Urine lipids in human diabetic kidney disease compared with healthy controls (negative-ion LC-MS)

Diabetic kidney disease is progressive kidney damage caused by diabetes, and here it was confirmed by biopsy. Urine from these patients was compared with urine from healthy volunteers. Lipids were extracted with methanol and ethanol and measured by reversed-phase liquid chromatography and time-of-flight mass spectrometry in negative ion mode.

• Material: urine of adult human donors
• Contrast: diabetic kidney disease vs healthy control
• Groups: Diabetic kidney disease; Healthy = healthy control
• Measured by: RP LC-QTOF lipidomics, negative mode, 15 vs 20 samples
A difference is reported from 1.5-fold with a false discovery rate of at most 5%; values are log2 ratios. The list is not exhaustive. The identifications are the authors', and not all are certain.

Of 86 compounds tested, 21 were higher and 6 lower in “Diabetic kidney disease” than in “Healthy”.

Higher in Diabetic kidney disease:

| Name | Log2 fold change |
| --- | --- |
| PC 36:4 | +3.7 |
| PC O-16:1;O_20:4 | +3.7 |
| PC 16:1_20:2 | +3.7 |
| PC 16:0_20:3 | +3.7 |
| PC 18:1_20:4 | +3.7 |
| PC 18:0_20:4 | +3.6 |
| PC 16:0_22:6 | +3.4 |
| LPC 18:2 | +3.3 |
| PC O-18:0_18:3;O | +3.3 |
| PC 34:2 | +2.9 |
| LPC 16:0 | +2.7 |
| PC 20:2_20:4 | +2.2 |
| PC 34:1 | +1.9 |
| PC O-18:1_16:1;O | +1.8 |
| SM 36:2;O2 | +1.8 |
| PC O-38:5 | +1.7 |
| LPC 18:1 | +1.6 |
| LPC 20:4 | +1.5 |
| SM 36:1;O2 | +1.3 |
| FA 20:3 | +1.0 |
| SM 42:3;2O | +0.7 |

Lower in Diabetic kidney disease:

| Name | Log2 fold change |
| --- | --- |
| FA 20:5;2O | -2.1 |
| FA 20:5;O | -1.2 |
| HexCer 18:0;O3/24:0 | -1.0 |
| FA 20:5;4O | -0.8 |
| HexCer 18:0;O3/22:0;O | -0.8 |
| HexCer 16:0;O3/24:0;(2OH) | -0.7 |

Phosphatidylcholines, lysophosphatidylcholines and sphingomyelins were markedly higher in diabetic kidney disease urine. This pattern is consistent with plasma lipoproteins passing through a leaky glomerular filter. Oxygenated eicosapentaenoic acids and hydroxylated hexosylceramides were lower.